Eliminates the production of nonsense-containing-like protein (CTHT_0062910) in Chaetomium thermophilum

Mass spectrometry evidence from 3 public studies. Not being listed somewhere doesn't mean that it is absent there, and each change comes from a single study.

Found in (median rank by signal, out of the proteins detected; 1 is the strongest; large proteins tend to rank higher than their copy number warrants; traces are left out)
mycelium — #750 of 3700 (1 study)
cultured cells — #2300 of 5000 (1 study)

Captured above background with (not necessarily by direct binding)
ribosome-pellet fraction of anti-FLAG pull-downs from Chaetomium thermophilum membranes; SND3-TwinStrep/CCDC47-FLAG pull-down vs wild-type control pull-down, both in the ribosome-pellet fraction: quantified only in SND3/CCDC47 pellet (n=4)